Streptomyces sp. MBT42 proteome with dopamine versus untreated on nutrient agar

Streptomyces sp. MBT42 was grown for five days on nutrient agar with or without 100 µM dopamine. Dopamine contains a catechol group, which chelates iron. In this strain, catechol-containing compounds enhance antibacterial activity and the production of an iron-scavenging siderophore.

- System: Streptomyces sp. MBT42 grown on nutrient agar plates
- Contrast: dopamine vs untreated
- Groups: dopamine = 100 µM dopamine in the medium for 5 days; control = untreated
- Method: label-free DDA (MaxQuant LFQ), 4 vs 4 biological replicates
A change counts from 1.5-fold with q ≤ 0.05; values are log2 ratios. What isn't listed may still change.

Of 1361 proteins tested, 1 was higher and 2 lower in “dopamine” than in “control”.

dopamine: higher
gene_or_accession	description	log2_ratio	replicates_agreeing	q
Prokka_00679	Glycerophosphoryl diester phosphodiesterase	+0.9	4/4	0.01

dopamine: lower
gene_or_accession	protein	log2_ratio	replicates_agreeing	q
Prokka_01553	hypothetical protein	-0.8	4/4	0.04
PROKKA_00721	putative enoyl-CoA hydratase echA8	-0.7	4/4	0.04

Dopamine changed very few proteins, and all of the changes were under twofold. The largest increase was in a glycerophosphoryl diester phosphodiesterase, while a putative enoyl-CoA hydratase and an uncharacterised protein decreased.